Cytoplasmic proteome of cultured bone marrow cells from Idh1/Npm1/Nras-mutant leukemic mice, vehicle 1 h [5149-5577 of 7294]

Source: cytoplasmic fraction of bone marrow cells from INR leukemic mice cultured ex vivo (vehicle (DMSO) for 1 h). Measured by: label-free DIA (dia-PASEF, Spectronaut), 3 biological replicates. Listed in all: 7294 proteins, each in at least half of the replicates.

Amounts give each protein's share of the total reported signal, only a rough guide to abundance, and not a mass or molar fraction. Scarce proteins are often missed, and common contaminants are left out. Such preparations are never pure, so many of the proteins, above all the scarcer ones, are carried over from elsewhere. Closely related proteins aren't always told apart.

rank,gene,accession,amount (ppm)
5149,Ticrr,Q8BQ33,7.5
5150,Klhdc2,Q4G5Y1,7.5
5151,Spcs3,Q6ZWQ7,7.4
5152,Dennd2d,Q91VV4,7.4
5153,Esr1,P19785,7.4
5154,Ralgps1,A2AR50,7.4
5155,Gtf2h3,Q8VD76,7.4
5156,Nol12,Q8BG17,7.4
5157,Atp5pf,P97450,7.4
5158,Samd4b,Q80XS6,7.4
5159,Mybpc2,Q5XKE0,7.4
5160,Lat2,Q9JHL0,7.4
5161,Fam118b,Q8C569,7.4
5162,Stx8,O88983,7.4
5163,Arhgef40,Q3UPH7,7.4
5164,Abhd12,Q99LR1,7.4
5165,Tet3,Q8BG87,7.4
5166,Mettl6,Q8BVH9,7.4
5167,Nek6,Q9ES70,7.4
5168,Fam114a1,Q9D281,7.4
5169,Atp6ap2,Q9CYN9,7.4
5170,Osbpl8,B9EJ86,7.4
5171,Dhdds,Q99KU1,7.3
5172,Faap100,A2ACJ2,7.3
5173,Cbx4,O55187,7.3
5174,Chfr,Q810L3,7.3
5175,Tle4,Q62441,7.3
5176,Myadm,O35682,7.3
5177,Coq9,Q8K1Z0,7.3
5178,Tceanc2,Q8R2M0,7.3
5179,Hmox2,O70252,7.3
5180,Stxbp1,O08599,7.3
5181,Dusp7,Q91Z46,7.3
5182,Trio,Q0KL02,7.3
5183,Tap1,P21958,7.3
5184,Nr1h2,Q60644,7.3
5185,Dcun1d2,Q8BZJ7,7.3
5186,Ubxn2b,Q0KL01,7.3
5187,Tp53bp2,Q8CG79,7.3
5188,Mon1b,Q8BMQ8,7.3
5189,Kif16b,B1AVY7,7.3
5190,Afg2b,A0A7N9VSG0,7.3
5191,Q9CWU4,Q9CWU4,7.3
5192,Ankrd39,Q9D2X0,7.3
5193,Trim36,Q80WG7,7.3
5194,Alpk1,Q9CXB8,7.3
5195,Ufl1,Q8CCJ3,7.3
5196,Med10,Q9CXU0,7.2
5197,Axin1,O35625,7.2
5198,Mcu,Q3UMR5,7.2
5199,Wee1,P47810,7.2
5200,Clasrp,Q8CFC7,7.2
5201,Naprt,Q8CC86,7.2
5202,Vdac1,Q60932,7.2
5203,Hook1,Q8BIL5,7.2
5204,Spcs1,Q9D958,7.2
5205,Gna15,P30678,7.2
5206,Csnk1e,Q9JMK2,7.2
5207,Cep76,Q0VEJ0,7.2
5208,Abcd1,P48410,7.2
5209,Ing4,Q8C0D7,7.2
5210,Rangrf,Q9JIB0,7.2
5211,Fbrs,Q8R089,7.2
5212,Ppp2r3c,Q9JK24,7.2
5213,Bpgm,P15327,7.2
5214,Znf574,Q8BY46,7.2
5215,Rbl2,Q64700,7.2
5216,Adam17,Q9Z0F8,7.2
5217,Rad51d,O55230,7.2
5218,Mbd2,Q9Z2E1,7.2
5219,Krt19,P19001,7.2
5220,Cdk5rap3,Q99LM2,7.2
5221,Vdac3,Q60931,7.1
5222,Odf2,A3KGV1,7.1
5223,R3hdm4,Q4VBF2,7.1
5224,Poc1a,Q8JZX3,7.1
5225,Rab3il1,Q8VDV3,7.1
5226,Sh3pxd2a,O89032,7.1
5227,Anpep,P97449,7.1
5228,Rybp,Q8CCI5,7.1
5229,Eola1,Q9D1F3,7.1
5230,Q5XFZ0,Q5XFZ0,7.1
5231,Tada3,Q8R0L9,7.1
5232,Slc25a20,Q9Z2Z6,7.1
5233,Nr2c1,Q505F1,7.1
5234,Zfp36,P22893,7.1
5235,Tecpr1,Q80VP0,7.1
5236,Rexo1,Q7TT28,7.1
5237,Hint3,Q9CPS6,7.1
5238,Nkap,Q9D0F4,7.1
5239,Stat4,P42228,7
5240,Tsen15,Q8R3W5,7
5241,Mmp8,O70138,7
5242,Fdx1,P46656,7
5243,Recql4,Q75NR7,7
5244,Mafg,O54790,7
5245,Rfx5,Q9JL61,7
5246,Mcemp1,Q9D8U6,7
5247,Taf5,Q8C092,7
5248,Cdyl,Q9WTK2,7
5249,Lin37,Q9D8N6,7
5250,Ndufs3,Q9DCT2,7
5251,Dennd1a,Q8K382,7
5252,Prr12,E9PYL2,7
5253,Aff4,Q9ESC8,7
5254,Mlxip,Q2VPU4,7
5255,Bcl3,Q9Z2F6,7
5256,Chac2,Q9CQG1,7
5257,Pdcd2l,Q8C5N5,7
5258,Ppfia3,P60469,7
5259,Ulk1,O70405,7
5260,Vcan,Q62059,7
5261,Tnks1bp1,P58871,7
5262,Camta1,A2A891,6.9
5263,Polk,Q9QUG2,6.9
5264,Ska1,Q9CPV1,6.9
5265,Tiam2,Q6ZPF3,6.9
5266,Plaat3,Q8R3U1,6.9
5267,Serhl,Q9EPB5,6.9
5268,Phlpp2,Q8BXA7,6.9
5269,Kdm3a,Q6PCM1,6.9
5270,Cul9,Q80TT8,6.9
5271,Ccny,Q8BGU5,6.9
5272,Sorbs1,Q62417,6.9
5273,Diaph3,Q9Z207,6.9
5274,Igsf8,Q8R366,6.9
5275,Rbm48,Q8K2X2,6.9
5276,Casp4,P70343,6.8
5277,Jund,P15066,6.8
5278,Kdm1b,Q8CIG3,6.8
5279,Rnf115,Q9D0C1,6.8
5280,Timm8b,P62077,6.8
5281,Hcfc2,Q9D968,6.8
5282,Mbip,Q99LQ1,6.8
5283,Fabp3,P11404,6.8
5284,Esrra,O08580,6.8
5285,Sgpl1,Q8R0X7,6.8
5286,Eurl,Q9D7G4,6.8
5287,Cox7a2,P48771,6.8
5288,Mnt,O08789,6.8
5289,Mcl1,P97287,6.8
5290,Ifngr1,P15261,6.8
5291,Bap1,Q99PU7,6.8
5292,Imp3,Q921Y2,6.8
5293,Irag2,Q60664,6.8
5294,Tnfrsf1b,P25119,6.7
5295,Pofut1,Q91ZW2,6.7
5296,Stil,Q60988,6.7
5297,Card19,Q9D1I2,6.7
5298,Disc1,Q811T9,6.7
5299,Aldh3a2,P47740,6.7
5300,Tyk2,Q9R117,6.7
5301,Aste1,Q8BIR2,6.7
5302,Flot2,Q60634,6.7
5303,Lrsam1,Q80ZI6,6.7
5304,Q8R3Y5,Q8R3Y5,6.7
5305,Ric8b,Q80XE1,6.7
5306,Gtpbp2,Q3UJK4,6.7
5307,Hsd17b7,O88736,6.7
5308,Asxl2,Q8BZ32,6.7
5309,Sgip1,Q8VD37,6.7
5310,Wwc2,Q6NXJ0,6.7
5311,Jade3,Q6IE82,6.7
5312,Galnt1,O08912,6.7
5313,Myo9a,Q8C170,6.7
5314,Dcp2,Q9CYC6,6.7
5315,Nuak2,Q8BZN4,6.7
5316,Dop1a,Q8BL99,6.7
5317,Prickle3,Q80VL3,6.7
5318,Gas2l3,Q3UWW6,6.6
5319,Ulk3,Q3U3Q1,6.6
5320,Lgalsl,Q8VED9,6.6
5321,Jph1,Q9ET80,6.6
5322,Drosha,Q5HZJ0,6.6
5323,Smpd1,Q04519,6.6
5324,Tmem106a,Q8VC04,6.6
5325,Usf1,Q61069,6.6
5326,Tspyl1,O88852,6.6
5327,Rmnd5b,Q91YQ7,6.6
5328,Cdk5rap2,Q8K389,6.6
5329,Leng1,Q9DB98,6.6
5330,Atg4c,Q811C2,6.6
5331,Tet2,Q4JK59,6.6
5332,Pcp4l1,Q6W8Q3,6.6
5333,Firrm,Q3TQQ9,6.6
5334,Ndufv1,Q91YT0,6.6
5335,Phf20l1,Q8CCJ9,6.6
5336,Fam234a,Q8C0Z1,6.6
5337,Selenow,P63300,6.5
5338,Usp28,Q5I043,6.5
5339,Trpv2,Q9WTR1,6.5
5340,Csf2rb,P26955,6.5
5341,Cir1,Q9DA19,6.5
5342,Gen1,Q8BMI4,6.5
5343,Zc3h12d,Q8BIY3,6.5
5344,Cdc20,Q9JJ66,6.5
5345,Lin9,Q8C735,6.5
5346,Zfand3,Q497H0,6.5
5347,Poli,Q6R3M4,6.5
5348,Clpb,Q60649,6.5
5349,Tube1,Q9D6T1,6.5
5350,Baiap2,Q8BKX1,6.5
5351,Vtn,P29788,6.5
5352,Dnajb2,Q9QYI5,6.5
5353,Ifitm2,Q99J93,6.5
5354,Gatad1,Q920S3,6.5
5355,Ndfip2,Q91ZP6,6.4
5356,Senp1,P59110,6.4
5357,Cyth3,O08967,6.4
5358,Ggnbp2,Q5SV77,6.4
5359,Tnfaip3,Q60769,6.4
5360,Cyp4f3,Q99N16,6.4
5361,Chmp6,P0C0A3,6.4
5362,Tmem263,Q9DAM7,6.4
5363,Pias4,Q9JM05,6.4
5364,Man1a1,P45700,6.4
5365,Pja1,O55176,6.4
5366,Pigt,Q8BXQ2,6.4
5367,Aspn,Q99MQ4,6.4
5368,Rbm43,Q99J64,6.4
5369,Apba3,O88888,6.4
5370,Cluap1,Q8R3P7,6.4
5371,Klhl22,Q99JN2,6.4
5372,Taf1c,Q6PDZ2,6.4
5373,Klhl6,Q6V595,6.4
5374,Dgkh,D3YXJ0,6.4
5375,Tbc1d20,Q9D9I4,6.3
5376,Fyttd1,Q91Z49,6.3
5377,Wdr24,Q8CFJ9,6.3
5378,Mprip,P97434,6.3
5379,Q3TTL0,Q3TTL0,6.3
5380,Irgm1,Q60766,6.3
5381,Emilin1,Q99K41,6.3
5382,Clk1,P22518,6.3
5383,Aptx,Q7TQC5,6.3
5384,Gstm7,Q80W21,6.3
5385,Abl2,Q4JIM5,6.3
5386,Wipf2,Q6PEV3,6.3
5387,Lmf1,Q3U3R4,6.3
5388,Kat14,Q8CID0,6.3
5389,Kansl3,A2RSY1,6.3
5390,Ifi203,O35368,6.3
5391,Slc39a10,Q6P5F6,6.3
5392,Rrp7a,Q9D1C9,6.3
5393,Serpina3k,P07759,6.3
5394,Zc3h12a,Q5D1E7,6.3
5395,Frmd4a,Q8BIE6,6.3
5396,Pcbd1,P61458,6.3
5397,Ndufv2,Q9D6J6,6.3
5398,Slc38a10,Q5I012,6.3
5399,Mcrs1,Q99L90,6.3
5400,Srl,Q7TQ48,6.2
5401,Nup210,Q9QY81,6.2
5402,Mier2,Q3U3N0,6.2
5403,Carmil2,Q3V3V9,6.2
5404,Hdhd5,Q91WM2,6.2
5405,Fxyd5,P97808,6.2
5406,Riox1,Q9JJF3,6.2
5407,Wdr83,Q9DAJ4,6.2
5408,Septin3,Q9Z1S5,6.2
5409,Med21,Q9CQ39,6.2
5410,C9orf72,Q6DFW0,6.2
5411,Syne1,Q6ZWR6,6.2
5412,Traf3,Q60803,6.2
5413,Klhdc3,Q8VEM9,6.2
5414,Znf608,Q56A10,6.2
5415,Muc13,P19467,6.2
5416,Myl2,P51667,6.2
5417,Itpkc,Q7TS72,6.2
5418,Adgrg1,Q8K209,6.2
5419,Klhl42,Q8BFQ9,6.2
5420,Nccrp1,G3X9C2,6.1
5421,Lpcat3,Q91V01,6.1
5422,Snapc4,Q8BP86,6.1
5423,Fchsd1,Q6PFY1,6.1
5424,Abcc1,O35379,6.1
5425,Ammecr1,Q9JHT5,6.1
5426,Ap5m1,Q8BJ63,6.1
5427,Pag1,Q3U1F9,6.1
5428,Chml,Q9QZD5,6.1
5429,Capn15,Q9JLG8,6.1
5430,Bmi1,P25916,6.1
5431,Cpd,O89001,6.1
5432,Azi2,Q9QYP6,6.1
5433,Fbxo11,Q7TPD1,6.1
5434,Pogz,Q8BZH4,6.1
5435,Ska3,Q8C263,6.1
5436,Klhl36,Q8R124,6.1
5437,Mbtd1,Q6P5G3,6.1
5438,Acad9,Q8JZN5,6.1
5439,Decr1,Q9CQ62,6.1
5440,Ccl9,P51670,6.1
5441,Kif14,L0N7N1,6.1
5442,Brf1,Q8CFK2,6.1
5443,Minpp1,Q9Z2L6,6.1
5444,Mettl5,Q8K1A0,6.1
5445,Tmco4,Q91WU4,6.1
5446,Klf4,Q60793,6.1
5447,Eapp,Q5BU09,6
5448,Klhdc10,Q6PAR0,6
5449,Csgalnact2,Q8C1F4,6
5450,Pitrm1,Q8K411,6
5451,L3mbtl2,P59178,6
5452,Uqcrh,P99028,6
5453,Mipep,A6H611,6
5454,Rcn1,Q05186,6
5455,Dynlt2b,Q9CQ66,6
5456,Tp53,P02340,6
5457,Cdk14,O35495,6
5458,Evi2a,P20934,6
5459,Orc6,Q9WUJ8,6
5460,Il18,P70380,6
5461,Ncoa6,Q9JL19,6
5462,Igsf6,P0C6B7,6
5463,Fbxl15,Q91W61,6
5464,Ndufb11,O09111,6
5465,Dap,Q91XC8,5.9
5466,Slc27a1,Q60714,5.9
5467,Reep5,Q60870,5.9
5468,Paxip1,Q6NZQ4,5.9
5469,Kat6a,Q8BZ21,5.9
5470,Aatk,Q80YE4,5.9
5471,Ing1,Q9QXV3,5.9
5472,Ing5,Q9D8Y8,5.9
5473,Rexo4,Q6PAQ4,5.9
5474,Chi3l1,Q61362,5.9
5475,Bub1,O08901,5.9
5476,Tinf2,Q9QXG9,5.9
5477,Dnajc11,Q5U458,5.9
5478,Rab11fip5,Q8R361,5.9
5479,Arsk,Q9D2L1,5.9
5480,Rbm45,Q8BHN5,5.9
5481,Il36g,Q8R460,5.9
5482,Arid5b,Q8BM75,5.9
5483,Xaf1,Q5NBU8,5.9
5484,Mgmt,P26187,5.9
5485,Syne3,Q4FZC9,5.9
5486,Aktip,Q64362,5.8
5487,Anapc10,Q8K2H6,5.8
5488,Cptp,Q8BS40,5.8
5489,Phospho1,Q8R2H9,5.8
5490,Suox,Q8R086,5.8
5491,Kat2a,Q9JHD2,5.8
5492,Ndufa8,Q9DCJ5,5.8
5493,Rfxap,Q8VCG9,5.8
5494,Kif18a,Q91WD7,5.8
5495,Yipf5,Q9EQQ2,5.8
5496,Inpp5k,Q8C5L6,5.8
5497,Bcap31,Q61335,5.8
5498,Ccndbp1,Q3TVC7,5.8
5499,Zbed4,Q80WQ9,5.8
5500,Armc5,Q5EBP3,5.8
5501,Pou2f2,Q00196,5.8
5502,Ptges2,Q8BWM0,5.8
5503,Znf787,Q8BIF9,5.8
5504,Spty2d1,Q68FG3,5.8
5505,Thbs1,P35441,5.8
5506,Hsbp1,Q9CQZ1,5.8
5507,Amd2/Amd1,D3Z6H8,5.8
5508,Zcrb1,Q9CZ96,5.8
5509,Pabir1,Q9DB52,5.8
5510,Wdsub1,Q9D0I6,5.8
5511,Pstk,Q8BP74,5.7
5512,Clec2d,Q91V08,5.7
5513,Afmid,Q8K4H1,5.7
5514,Ero1b,Q8R2E9,5.7
5515,P2rx7,Q9Z1M0,5.7
5516,Hps4,Q99KG7,5.7
5517,Arl5a,Q80ZU0,5.7
5518,Nxt2,Q3UNA4,5.7
5519,Atrip,Q8BMG1,5.7
5520,Ppif,Q99KR7,5.7
5521,Opa1,P58281,5.7
5522,Csnk1g1,Q8BTH8,5.7
5523,Serpina1c,Q00896,5.7
5524,Cdc42ep2,Q8JZX9,5.7
5525,Rbmx,Q9WV02,5.7
5526,Nceh1,Q8BLF1,5.7
5527,Preb,Q9WUQ2,5.7
5528,Wdr59,Q8C0M0,5.7
5529,Bnip1,Q6QD59,5.7
5530,Sap30l,Q5SQF8,5.7
5531,Sts,P50427,5.7
5532,Lamtor5,Q9D1L9,5.7
5533,Osbpl1a,Q91XL9,5.7
5534,Dhx40,Q6PE54,5.7
5535,Chtf8,P0CG15,5.7
5536,Samm50,Q8BGH2,5.7
5537,Stim1,P70302,5.7
5538,Zmpste24,Q80W54,5.6
5539,Nek3,Q9R0A5,5.6
5540,Rpgr,Q9R0X5,5.6
5541,Usp12,Q9D9M2,5.6
5542,Itgb1bp1,O35671,5.6
5543,Tor1b,Q9ER41,5.6
5544,Anapc16,Q9CPV2,5.6
5545,Cpeb3,Q7TN99,5.6
5546,Ticam1,Q80UF7,5.6
5547,Bad,Q61337,5.6
5548,Cdk10,Q3UMM4,5.6
5549,Stx11,Q9D3G5,5.6
5550,Castor2,Q8CAB8,5.6
5551,Ckap2l,Q7TS74,5.6
5552,Chchd5,Q9CQP3,5.6
5553,Cisd2,Q9CQB5,5.6
5554,Adgrg3,Q8R0T6,5.6
5555,Hax1,O35387,5.6
5556,Foxj2,Q9ES18,5.6
5557,Sorbs3,Q9R1Z8,5.6
5558,Snrk,Q8VDU5,5.6
5559,Sla,Q60898,5.6
5560,Csrp2,P97314,5.6
5561,Nagpa,Q8BJ48,5.6
5562,Tesk2,Q8VCT9,5.6
5563,Retnlg,Q8K426,5.6
5564,Nek1,P51954,5.5
5565,Lmtk2,Q3TYD6,5.5
5566,Smurf2,A2A5Z6,5.5
5567,Rab9a,Q9R0M6,5.5
5568,Rnf187,Q8BFX1,5.5
5569,Ell2,Q3UKU1,5.5
5570,Mapk11,Q9WUI1,5.5
5571,Dnal4,Q9DCM4,5.5
5572,Ccdc125,Q5U465,5.5
5573,Ctla2a,P12399,5.5
5574,Q8VCE4,Q8VCE4,5.5
5575,Lss,Q8BLN5,5.5
5576,Castor1,Q9CWQ8,5.5
5577,Brwd3,A2AHJ4,5.5